== Vps16B – Vacuolar protein sorting-associated protein 16B in Drosophila melanogaster ==

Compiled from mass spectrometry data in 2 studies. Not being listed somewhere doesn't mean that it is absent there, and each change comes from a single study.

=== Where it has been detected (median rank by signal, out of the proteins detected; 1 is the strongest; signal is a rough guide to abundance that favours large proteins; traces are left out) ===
• S2R+ cells: #2900 of 4200 (1 study)
• larva: #3400 of 5000 (1 study)
• prepupa: #4600 of 6900 (1 study)